== KLK12 (Kallikrein-12), Homo sapiens ==

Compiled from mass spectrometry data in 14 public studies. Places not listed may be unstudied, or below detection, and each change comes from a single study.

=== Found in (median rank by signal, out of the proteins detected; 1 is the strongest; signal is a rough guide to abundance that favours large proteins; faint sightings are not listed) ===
• sputum  #380 of 1800 (1 study)
• saliva (microbial community with Homo sapiens)  #360 of 1100 (1 study)
• saliva  #470 of 820 (3 studies, 27 to 520)
• bronchoalveolar lavage fluid  #860 of 2000 (1 study)
• esophagus  #2600 of 6000 (1 study)
• NCI-H660 cells  #4600 of 9500 (1 study)
• head and neck squamous cell carcinoma tumor  #5500 of 9200 (1 study)
• colon organoids  #5000 of 7500 (1 study)

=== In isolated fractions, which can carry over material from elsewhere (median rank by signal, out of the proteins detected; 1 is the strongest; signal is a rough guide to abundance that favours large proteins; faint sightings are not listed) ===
• salivary pellicle, 3-min pellicle  #110 of 470 (1 study)

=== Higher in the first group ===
• term vs second trimester gestation — extracellular vesicles isolated from human amniotic fluid — 3.8× (n=6)
• DZNep vs vehicle, SARS-CoV-2 infected — primary normal human bronchial epithelial cells (NHBE) grown in culture — 2.2× (n=6)
• IFN-γ (48 h) vs no IFN-γ, both with negative control siRNA — human NCI-H1944 lung adenocarcinoma cells — 3× (n=3)